TSTA3 Tissue specific transplantation antigen P35B in Sus scrofa [A0A286ZUK6]

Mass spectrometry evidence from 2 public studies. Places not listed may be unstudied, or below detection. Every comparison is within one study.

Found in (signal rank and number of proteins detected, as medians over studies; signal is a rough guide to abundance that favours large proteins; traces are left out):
- stomach pylorus; rank 700 of 3000 (1 study)
- ileum; rank 750 of 3300 (1 study)
- stomach fundus; rank 730 of 2400 (1 study)
- distal colon; rank 940 of 3200 (1 study)
- jejunum; rank 1500 of 3500 (1 study)
- duodenum; rank 1600 of 3500 (1 study)
- proximal colon; rank 1700 of 3500 (1 study)
- cecum; rank 1800 of 3500 (1 study)
- right ventricle; rank 3200 of 5000 (1 study)
- left ventricle; rank 3500 of 5000 (1 study)
- left atrium; rank 3500 of 5200 (1 study)
- right atrium; rank 3600 of 5200 (1 study)